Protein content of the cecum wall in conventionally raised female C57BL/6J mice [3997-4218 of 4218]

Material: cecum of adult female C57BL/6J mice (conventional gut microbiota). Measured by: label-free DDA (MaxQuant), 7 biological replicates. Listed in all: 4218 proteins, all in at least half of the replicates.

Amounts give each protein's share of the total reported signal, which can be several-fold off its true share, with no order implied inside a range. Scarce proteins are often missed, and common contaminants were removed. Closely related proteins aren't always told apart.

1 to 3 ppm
Aagab [Q8R2R3]
Acp2 [P24638]
Akt2 [Q60823]
Amt [Q8CFA2]
Anapc1 [P53995]
Ankh [Q9JHZ2]
Ankrd44 [B2RXR6]
Arfrp1 [Q8BXL7]
Arhgap18 [Q8K0Q5]
Arln [Q99M08]
Asap1 [Q9QWY8]
Atg16l1 [Q8C0J2]
Atp1a3 [Q6PIC6]
Atxn3 [Q9CVD2]
Aven [Q9D9K3]
Bcl7c [O08664]
Cc2d1b [Q8BRN9]
Ccdc50 [Q810U5]
Ccnk [O88874]
Cdc40 [Q9DC48]
Cdk4 [P30285]
Cfi [Q61129]
Cfp [P11680]
Cnot11 [Q9CWN7]
Crebbp/Ep300 [P45481]
Ctdp1 [Q7TSG2]
Cul4a [Q3TCH7]
Dclk1 [Q9JLM8]
Dffa [O54786]
Dnajb12 [Q9QYI4]
Ern2 [Q9Z2E3]
Exosc3 [Q7TQK4]
Fgf1 [P61148]
Gid8 [Q9D7M1]
Grem1 [O70326]
Hmg20a [Q9DC33]
Hsd17b13 [Q8VCR2]
Hsd17b7 [O88736]
Htt [P42859]
Ifngr1 [P15261]
Ildr1 [Q8CBR1]
Isca2 [Q9DCB8]
Itgb5 [O70309]
Lig1 [P37913]
Lig3 [P97386]
Lpar1 [P61793]
Lpcat2 [Q8BYI6]
Lpgat1 [Q91YX5]
Lrrc57 [Q9D1G5]
Luc7l [Q9CYI4]
Mcl1 [P97287]
Mdc1 [Q5PSV9]
Mical2 [Q8BML1]
Mob2 [Q8VI63]
Mtor [Q9JLN9]
Mtpap [Q9D0D3]
Naalad2 [Q9CZR2]
Ncbp3 [Q8BZR9]
Nefm [P08553]
Nelfcd [Q922L6]
Nosip [Q9D6T0]
Otud7b [B2RUR8]
Pam16 [Q9CQV1]
Papln [Q9EPX2]
Parn [Q8VDG3]
Pbrm1 [Q8BSQ9]
Pcif1 [P59114]
Pelo [Q80X73]
Pelp1 [Q9DBD5]
Pgm2l1 [Q8CAA7]
Plcg2 [Q8CIH5]
Plpp3 [Q99JY8]
Plscr3 [Q9JIZ9]
Pm20d1 [Q8C165]
Pnpla8 [Q8K1N1]
Polr2d [Q9D7M8]
Pon1 [P52430]
Ppfibp1 [Q8C8U0]
Ppic [P30412]
Ppp2r1b [Q7TNP2]
Psen1 [P49769]
Psmg2 [Q9EST4]
Pxk [Q8BX57]
Qtrt1 [Q9JMA2]
Rab17 [P35292]
Rab22a [P35285]
Rab27b [Q99P58]
Rbm10 [Q99KG3]
Rchy1 [Q9CR50]
Rcor1/Rcor3 [Q8CFE3]
Reep3 [Q99KK1]
Reps1 [O54916]
Rfc1 [P35601]
Ric8a [Q3TIR3]
Rnf14 [Q9JI90]
Sap30bp [Q02614]
Sbf1 [Q6ZPE2]
Scaf8 [Q6DID3]
Slc12a6 [Q924N4]
Slc33a1 [Q99J27]
Slc4a2 [P13808]
Slc8a1 [P70414]
Smim24 [Q0VG18]
Sorl1 [O88307]
Specc1l [Q2KN98]
Stk3 [Q9JI10]
Sumf1 [Q8R0F3]
Synj1 [Q8CHC4]
Tbc1d9b [Q5SVR0]
Thoc5 [Q8BKT7]
Tmod2 [Q9JKK7]
Tns2 [Q8CGB6]
Top3b [Q9Z321]
Tram1 [Q91V04]
Trmt5 [Q9D0C4]
Tsc22d4 [Q9EQN3]
Tssc4 [Q9JHE7]
Ttc9c [Q810A3]
Ube4a [E9Q735]
Ubr5 [Q80TP3]
Uhrf1 [Q8VDF2]
Vdr [P48281]
Vps11 [Q91W86]
Vps33a [Q9D2N9]
Vps37c [Q8R105]
Vrk3 [Q8K3G5]
Vsig2 [Q9Z109]
Wnk1 [P83741]
Wtap [Q9ER69]
Ythdc1 [E9Q5K9]
Zc2hc1a [Q8BJH1]

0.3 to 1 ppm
Abhd10 [Q6PE15]
Ace [P09470]
Adam9 [Q61072]
Aim2 [Q91VJ1]
Ampd2 [Q9DBT5]
Aox1 [O54754]
Apaf1 [O88879]
Armc8 [Q9DBR3]
Avl9 [Q80U56]
Baz1a [O88379]
Bcar3 [Q9QZK2]
Bccip [Q9CWI3]
Bicd2 [Q921C5]
Bop1 [P97452]
Cdc123 [Q8CII2]
Cdk13 [Q69ZA1]
Chmp7 [Q8R1T1]
Cnot10 [Q8BH15]
Cops7b [Q8BV13]
Creld1 [Q91XD7]
Ctnna3 [Q65CL1]
Elp1 [Q7TT37]
Elp2 [Q91WG4]
Erg28 [Q9ERY9]
Exosc7 [Q9D0M0]
Fam76b [Q80XP8]
Golt1b [Q9CR60]
Gtf3c5 [Q8R2T8]
Hdac3 [O88895]
Hook3 [Q8BUK6]
Ikbkb [O88351]
Inppl1 [Q6P549]
Ipo9 [Q91YE6]
Irf2bp1 [Q8R3Y8]
Isca1 [Q9D924]
Itpkc [Q7TS72]
Kat7 [Q5SVQ0]
Klf4 [Q60793]
Klkb1 [P26262]
Lonp2 [Q9DBN5]
Lpin3 [Q99PI4]
Lsr [Q99KG5]
Med14 [A2ABV5]
Mepce [Q8K3A9]
Mettl2 [Q8BMK1]
Mgat1 [P27808]
Mta1 [Q8K4B0]
Mtmr12 [Q80TA6]
Myo1g [Q5SUA5]
Ogfod1 [Q3U0K8]
Pars2 [Q8CFI5]
Pdpr [Q7TSQ8]
Pfkfb2 [P70265]
Plod1 [Q9R0E2]
Plod3 [Q9R0E1]
Poglut1 [Q8BYB9]
Prkab2 [Q6PAM0]
Prr14 [Q7TPN9]
Ptprf [A2A8L5]
Rbm33 [Q9CXK9]
Rbms2 [Q8VC70]
Rfc2 [Q9WUK4]
Rint1 [Q8BZ36]
Rraga/Rragb [Q80X95]
Rragc [Q99K70]
Rrp1 [P56183]
Rrp9 [Q91WM3]
Saal1 [Q9D2C2]
Scfd2 [Q8BTY8]
Serpina3n [Q91WP6]
Sgsm3 [Q8VCZ6]
Sigirr [Q9JLZ8]
Sil1 [Q9EPK6]
Slc39a11 [Q8BWY7]
Slc7a6os [Q7TPE5]
Stap2 [Q8R0L1]
Stim2 [P83093]
Tbc1d17 [Q8BYH7]
Tbc1d2 [B1AVH7]
Tbc1d8b [A3KGB4]
Tcf25 [Q8R3L2]
Tmem59 [Q9QY73]
Trappc13 [Q3TIR1]
Vps33b [P59016]
Washc5 [Q8C2E7]
Wdr7 [Q920I9]
Zbp1 [Q9QY24]
Zc3hc1 [Q80YV2]
Zfand5 [O88878]
Znf598 [Q80YR4]

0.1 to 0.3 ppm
Tap2 [P36371]